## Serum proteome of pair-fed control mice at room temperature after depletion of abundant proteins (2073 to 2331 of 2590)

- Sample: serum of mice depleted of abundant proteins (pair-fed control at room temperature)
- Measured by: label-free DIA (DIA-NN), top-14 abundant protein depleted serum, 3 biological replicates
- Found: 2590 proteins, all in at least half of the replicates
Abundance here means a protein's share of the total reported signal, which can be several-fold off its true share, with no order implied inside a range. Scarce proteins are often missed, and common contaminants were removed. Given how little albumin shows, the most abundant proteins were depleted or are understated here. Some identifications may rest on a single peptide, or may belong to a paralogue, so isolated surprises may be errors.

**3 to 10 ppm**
gene_name,protein_id,protein_name
Aadac,Q99PG0,Arylacetamide deacetylase
Aass,Q99K67,"Alpha-aminoadipic semialdehyde synthase, mitochondrial"
Abracl,Q4KML4,Costars family protein ABRACL
Acaa1b/Acaa1a,Q8VCH0,"3-ketoacyl-CoA thiolase B, peroxisomal"
Acat2,Q8CAY6,"Acetyl-CoA acetyltransferase, cytosolic"
Acsm1,Q91VA0,"Acyl-coenzyme A synthetase ACSM1, mitochondrial"
Adamts5,Q9R001,A disintegrin and metalloproteinase with thrombospondin motifs 5
Adamtsl1,Q8BLI0,ADAMTS-like protein 1
Agfg1,Q8K2K6,Arf-GAP domain and FG repeat-containing protein 1
Akap13,E9Q394,A-kinase anchor protein 13
Akr7a2,Q8CG76,Aflatoxin B1 aldehyde reductase member 2
Aldh16a1,Q571I9,Aldehyde dehydrogenase family 16 member A1
Aldh1a3,Q9JHW9,Retinaldehyde dehydrogenase 3
Aldh1l1,Q8R0Y6,Cytosolic 10-formyltetrahydrofolate dehydrogenase
Angptl8,Q8R1L8,Angiopoietin-like protein 8
Ap3m1,Q9JKC8,AP-3 complex subunit mu-1
Apaf1,O88879,Apoptotic protease-activating factor 1
Arhgap15,Q811M1,Rho GTPase-activating protein 15
Armc6,Q8BNU0,Armadillo repeat-containing protein 6
Atp1a1,Q8VDN2,Sodium/potassium-transporting ATPase subunit alpha-1
Atp5mk,Q78IK2,"ATP synthase F(0) complex subunit k, mitochondrial"
Bcl2l13,P59017,Bcl-2-like protein 13
Blmh,Q8R016,Bleomycin hydrolase
Bmp2,P21274,Bone morphogenetic protein 2
Bmp7,P23359,Bone morphogenetic protein 7
Bmx,P97504,Cytoplasmic tyrosine-protein kinase BMX
Braf/Raf1,P28028,Serine/threonine-protein kinase B-raf
Brd4,Q9ESU6,Bromodomain-containing protein 4
Cad,B2RQC6,Multifunctional protein CAD
Canx,P35564,Calnexin
Cbl,P22682,E3 ubiquitin-protein ligase CBL
Cbx1,P83917,Chromobox protein homolog 1
Cbx5,Q61686,Chromobox protein homolog 5
Cc2d1b,Q8BRN9,Coiled-coil and C2 domain-containing protein 1B
Ccdc112,A0AUP1,Coiled-coil domain-containing protein 112
Ccdc80,Q8R2G6,Coiled-coil domain-containing protein 80
Ccl22,O88430,C-C motif chemokine 22
Ccl27,Q9Z1X0,C-C motif chemokine 27
Ccn3,Q64299,CCN family member 3
Cd47,Q61735,Leukocyte surface antigen CD47
Cep170,Q6A065,Centrosomal protein of 170 kDa
Ces2e,Q8BK48,Pyrethroid hydrolase Ces2e
Cgref1,Q8R1U2,Cell growth regulator with EF hand domain protein 1
Chd5/Chd4,A2A8L1,Chromodomain-helicase-DNA-binding protein 5
Chst15,Q91XQ5,Carbohydrate sulfotransferase 15
Cirbp,P60824,Cold-inducible RNA-binding protein
Clec1b,Q9JL99,C-type lectin domain family 1 member B
Clpb,Q60649,Mitochondrial disaggregase
Clybl,Q8R4N0,"Citramalyl-CoA lyase, mitochondrial"
Cmpk2,Q3U5Q7,"UMP-CMP kinase 2, mitochondrial"
Cog2,Q921L5,Conserved oligomeric Golgi complex subunit 2
Cog3,Q8CI04,Conserved oligomeric Golgi complex subunit 3
Col6a2,Q02788,Collagen alpha-2(VI) chain
Copg1,Q9QZE5,Coatomer subunit gamma-1
Cpne1,Q8C166,Copine-1
Cpox,P36552,"Oxygen-dependent coproporphyrinogen-III oxidase, mitochondrial"
Csgalnact1,Q8BJQ9,Chondroitin sulfate N-acetylgalactosaminyltransferase 1
Cspg4,Q8VHY0,Chondroitin sulfate proteoglycan 4
Cttn,Q60598,Src substrate cortactin
Cxcl17,Q5UW37,C-X-C motif chemokine 17
Cxcl3,Q6W5C0,C-X-C motif chemokine 3
Cyb5a,P56395,Cytochrome b5
Cyfip2,Q5SQX6,Cytoplasmic FMR1-interacting protein 2
Cygb,Q9CX80,Cytoglobin
Cyth4,Q80YW0,Cytohesin-4
Dapk2,Q8VDF3,Death-associated protein kinase 2
Dclk1,Q9JLM8,Serine/threonine-protein kinase DCLK1
Dctn1,O08788,Dynactin subunit 1
Dcun1d1/Dcun1d2,Q9QZ73,DCN1-like protein 1
Ddx46,Q569Z5,Probable ATP-dependent RNA helicase DDX46
Decr1,Q9CQ62,"2,4-dienoyl-CoA reductase [(3E)-enoyl-CoA-producing], mitochondrial"
Dhx58,Q99J87,ATP-dependent RNA helicase DHX58
Dis3,Q9CSH3,Exosome complex exonuclease RRP44
Dlg1,Q811D0,Disks large homolog 1
Dnaaf5,B9EJR8,Dynein axonemal assembly factor 5
Dnajb6/Dnajb2,O54946,DnaJ homolog subfamily B member 6
Dnase1l3,O55070,Deoxyribonuclease gamma
Dop1b,Q3UHQ6,Protein DOP1B
Dpp4,P28843,Dipeptidyl peptidase 4
Dusp23,Q6NT99,Dual specificity protein phosphatase 23
Dync1i2,O88487,Cytoplasmic dynein 1 intermediate chain 2
Dync1li2,Q6PDL0,Cytoplasmic dynein 1 light intermediate chain 2
Egfbp2/Klk1b26,P36368,Epidermal growth factor-binding protein type B
Elac2,Q80Y81,Zinc phosphodiesterase ELAC protein 2
FAM120A,Q6A0A9,Constitutive coactivator of PPAR-gamma-like protein 1
Fam98a,Q3TJZ6,Protein FAM98A
Fech,P22315,"Ferrochelatase, mitochondrial"
Fgl1,Q71KU9,Fibrinogen-like protein 1
Fmnl1,Q9JL26,Formin-like protein 1
G0s2,Q61585,G0/G1 switch protein 2
Gatd3,Q9D172,"Glutamine amidotransferase-like class 1 domain-containing protein 3, mitochondrial"
Glrx,Q9QUH0,Glutaredoxin-1
Gmppb,Q8BTZ7,Mannose-1-phosphate guanylyltransferase catalytic subunit beta
Gnpnat1,Q9JK38,Glucosamine 6-phosphate N-acetyltransferase
Gsdmd,Q9D8T2,Gasdermin-D
Gstm4,Q8R5I6,Glutathione S-transferase Mu 4
Gtpbp2,Q3UJK4,GTP-binding protein 2
Guk1,Q64520,Guanylate kinase
Gzma,P11032,Granzyme A
Hirip3,Q8BLH7,HIRA-interacting protein 3
Hk1,P17710,Hexokinase-1
Hmgn3,Q9DCB1,High mobility group nucleosome-binding domain-containing protein 3
Hnrnpa0,Q9CX86,Heterogeneous nuclear ribonucleoprotein A0
Hnrnpm,Q9D0E1,Heterogeneous nuclear ribonucleoprotein M
Ifit3,Q64345,Interferon-induced protein with tetratricopeptide repeats 3
Il12b,P43432,Interleukin-12 subunit beta
Inhbb,Q04999,Inhibin beta B chain
Itgb5,O70309,Integrin beta-5
Itpk1,Q8BYN3,Inositol-tetrakisphosphate 1-kinase
Itsn1/Itsn2,Q9Z0R4,Intersectin-1
Klhl40,Q9D783,Kelch-like protein 40
L3hypdh,Q9CXA2,Trans-L-3-hydroxyproline dehydratase
Larp7,Q05CL8,La-related protein 7
Lgals8,Q9JL15,Galectin-8
Lipg,Q9WVG5,Endothelial lipase
Lrp1,Q91ZX7,Prolow-density lipoprotein receptor-related protein 1
Lsm14a,Q8K2F8,Protein LSM14 homolog A
Luc7l3,Q5SUF2,Luc7-like protein 3
Man1b1,A2AJ15,"Endoplasmic reticulum mannosyl-oligosaccharide 1,2-alpha-mannosidase"
Man2a1,P27046,Alpha-mannosidase 2
Mapkapk3,Q3UMW7,MAP kinase-activated protein kinase 3
Matr3,Q8K310,Matrin-3
Mbnl1/Mbnl2,Q9JKP5,Muscleblind-like protein 1
Me1,P06801,NADP-dependent malic enzyme
Me2,Q99KE1,"NAD-dependent malic enzyme, mitochondrial"
Memo1,Q91VH6,Protein MEMO1
Mgat4b,Q812F8,"Alpha-1,3-mannosyl-glycoprotein 4-beta-N-acetylglucosaminyltransferase B"
Mical3,Q8CJ19,[F-actin]-monooxygenase MICAL3
Mief1,Q8BGV8,Mitochondrial dynamics protein MID51
Mon2,Q80TL7,Protein MON2 homolog
Mpig6b,D7PDD4,Megakaryocyte and platelet inhibitory receptor G6b
Msh6,P54276,DNA mismatch repair protein Msh6
Mt1,P02802,Metallothionein-1
Mt2,P02798,Metallothionein-2
Mtap,Q9CQ65,S-methyl-5'-thioadenosine phosphorylase
Mtarc1,Q9CW42,Mitochondrial amidoxime-reducing component 1
Mtarc2,Q922Q1,Mitochondrial amidoxime reducing component 2
Mttp,O08601,Microsomal triglyceride transfer protein large subunit
Mup4,P11590,Major urinary protein 4
Mybbp1a,Q7TPV4,Myb-binding protein 1A
Myo1e,E9Q634,Unconventional myosin-Ie
Ndst1,Q3UHN9,Bifunctional heparan sulfate N-deacetylase/N-sulfotransferase 1
Nfkb1,P25799,Nuclear factor NF-kappa-B p105 subunit
Nfkb2,Q9WTK5,Nuclear factor NF-kappa-B p100 subunit
Ngly1,Q9JI78,Peptide-N(4)-(N-acetyl-beta-glucosaminyl)asparagine amidase
Niban2,Q8R1F1,Protein Niban 2
Nme1/Nme2,P15532,Nucleoside diphosphate kinase A
Nmnat3,Q99JR6,Nicotinamide/nicotinic acid mononucleotide adenylyltransferase 3
Nol3,Q9D1X0,Nucleolar protein 3
Nrgn,P60761,Neurogranin
Ntmt1,Q8R2U4,N-terminal Xaa-Pro-Lys N-methyltransferase 1
Nudc,O35685,Nuclear migration protein nudC
Nudt10/Nudt11/Nudt4,P0C027,Diphosphoinositol polyphosphate phosphohydrolase 3-alpha
Nudt12,Q9DCN1,NAD-capped RNA hydrolase NUDT12
Nudt5,Q9JKX6,ADP-sugar pyrophosphatase
Ophn1,Q99J31,Oligophrenin-1
Osbpl9,A2A8Z1,Oxysterol-binding protein-related protein 9
P4ha2,Q60716,Prolyl 4-hydroxylase subunit alpha-2
Pacsin1,Q61644,Protein kinase C and casein kinase substrate in neurons protein 1
Pafah1b3,Q61205,Platelet-activating factor acetylhydrolase IB subunit alpha1
Papln,Q9EPX2,Papilin
Pde5a,Q8CG03,"cGMP-specific 3',5'-cyclic phosphodiesterase"
Pelo,Q80X73,Protein pelota homolog
Pfn2,Q9JJV2,Profilin-2
Pgam2,O70250,Phosphoglycerate mutase 2
Pgm2l1,Q8CAA7,"Glucose 1,6-bisphosphate synthase"
Phf11,A6H5X4,PHD finger protein 11
Pik3cd,O35904,"Phosphatidylinositol 4,5-bisphosphate 3-kinase catalytic subunit delta isoform"
Pla2g12b,Q99P27,Group XIIB secretory phospholipase A2-like protein
Plau,P06869,Urokinase-type plasminogen activator
Plod2,Q9R0B9,"Procollagen-lysine,2-oxoglutarate 5-dioxygenase 2"
Podxl,Q9R0M4,Podocalyxin
Polb,Q8K409,DNA polymerase beta
Prap1,Q80XD8,Proline-rich acidic protein 1
Prkar1a,Q9DBC7,cAMP-dependent protein kinase type I-alpha regulatory subunit
Prkce,P16054,Protein kinase C epsilon type
Prkd2,Q8BZ03,Serine/threonine-protein kinase D2
Prmt5,Q8CIG8,Protein arginine N-methyltransferase 5
Prpf38b,Q80SY5,Pre-mRNA-splicing factor 38B
Psmb1,O09061,Proteasome subunit beta type-1
Ptp4a1,Q63739,Protein tyrosine phosphatase type IVA 1
Ptpn7,Q8BUM3,Tyrosine-protein phosphatase non-receptor type 7
Purb,O35295,Transcriptional regulator protein Pur-beta
Rab9a,Q9R0M6,Ras-related protein Rab-9A
Rbks,Q8R1Q9,Ribokinase
Rbm3,O89086,RNA-binding protein 3
Rheb,Q921J2,GTP-binding protein Rheb
Rlig1,Q8BHN7,RNA ligase 1
Rnh1,Q91VI7,Ribonuclease inhibitor
Rpa1,Q8VEE4,Replication protein A 70 kDa DNA-binding subunit
Rpl24,Q8BP67,Large ribosomal subunit protein eL24
Rpl38,Q9JJI8,Large ribosomal subunit protein eL38
Rps6kb2,Q9Z1M4,Ribosomal protein S6 kinase beta-2
S100a16,Q9D708,Protein S100-A16
Sarnp,Q9D1J3,SAP domain-containing ribonucleoprotein
Sbp,P15501,Prostatic spermine-binding protein
Sdf4,Q61112,45 kDa calcium-binding protein
Sec14l4,Q8R0F9,SEC14-like protein 4
Sec23ip,Q6NZC7,SEC23-interacting protein
Selenof,Q9ERR7,Selenoprotein F
Serpine1,P22777,Plasminogen activator inhibitor 1
Sfn,O70456,14-3-3 protein sigma
Shc1,P98083,SHC-transforming protein 1
Shmt2,Q9CZN7,"Serine hydroxymethyltransferase, mitochondrial"
Slc14a1,Q8VHL0,Urea transporter 1
Snu13,Q9D0T1,NHP2-like protein 1
Snx12,O70493,Sorting nexin-12
Sod3,O09164,Extracellular superoxide dismutase [Cu-Zn]
Sos1,Q62245,Son of sevenless homolog 1
Sri,Q6P069,Sorcin
Srsf5,O35326,Serine/arginine-rich splicing factor 5
Ssrp1,Q08943,FACT complex subunit SSRP1
Stat6,P52633,Signal transducer and transcription activator 6
Stim1,P70302,Stromal interaction molecule 1
Stk4,Q9JI11,Serine/threonine-protein kinase 4
Sult2a8,Q8BGL3,Sulfotransferase 2A8
Tat,Q8QZR1,Tyrosine aminotransferase
Tbc1d8b,A3KGB4,TBC1 domain family member 8B
Tgfb1i1,Q62219,Transforming growth factor beta-1-induced transcript 1 protein
Thg1l,Q9CY52,Probable tRNA(His) guanylyltransferase
Tmem59,Q9QY73,Transmembrane protein 59
Tnpo2,Q99LG2,Transportin-2
Trim34a,Q99PP6,E3 ubiquitin-protein ligase TRIM34A
Ttc9c,Q810A3,Tetratricopeptide repeat protein 9C
Tubb2b,Q9CWF2,Tubulin beta-2B chain
Tubb3/Tubb6,Q9ERD7,Tubulin beta-3 chain
Tufm,Q8BFR5,"Elongation factor Tu, mitochondrial"
Uros,P51163,Uroporphyrinogen-III synthase
Usp47,Q8BY87,Ubiquitin carboxyl-terminal hydrolase 47
Vil1,Q62468,Villin-1
Vipas39,Q8BGQ1,Spermatogenesis-defective protein 39 homolog
Vps25,Q9CQ80,Vacuolar protein-sorting-associated protein 25
Vps26a,P40336,Vacuolar protein sorting-associated protein 26A
Vps52,Q8C754,Vacuolar protein sorting-associated protein 52 homolog
Yy1/Yy2,Q00899,Transcriptional repressor protein YY1
Zfand6,Q9DCH6,AN1-type zinc finger protein 6

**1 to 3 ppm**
symbol,accession,name
Abcf2,Q99LE6,ATP-binding cassette sub-family F member 2
Aif1,O70200,Allograft inflammatory factor 1
Armt1,A6H630,Damage-control phosphatase ARMT1
Asb1,Q9WV74,Ankyrin repeat and SOCS box protein 1
Atg2a,Q6P4T0,Autophagy-related protein 2 homolog A
Calr,P14211,Calreticulin
Clasp1,Q80TV8,CLIP-associating protein 1
Dspp,P97399,Dentin sialophosphoprotein
Fkbp1a,P26883,Peptidyl-prolyl cis-trans isomerase FKBP1A
Fundc2,Q9D6K8,FUN14 domain-containing protein 2
Inpp5f,Q8CDA1,Phosphatidylinositide phosphatase SAC2
Myl2,P51667,"Myosin regulatory light chain 2, ventricular/cardiac muscle isoform"
Ncaph,Q8C156,Condensin complex subunit 2
Pcyt2,Q922E4,Ethanolamine-phosphate cytidylyltransferase
Pof1b,Q8K4L4,Protein POF1B
Prxl2b,Q9DB60,Prostamide/prostaglandin F synthase
Psmf1,Q8BHL8,Proteasome inhibitor PI31 subunit
Qpct,Q9CYK2,Glutaminyl-peptide cyclotransferase
Srrm1,Q52KI8,Serine/arginine repetitive matrix protein 1
Tbc1d4,Q8BYJ6,TBC1 domain family member 4
Tra2b/Tra2a,P62996,Transformer-2 protein homolog beta
Unc45a,Q99KD5,Protein unc-45 homolog A
Usp46,P62069,Ubiquitin carboxyl-terminal hydrolase 46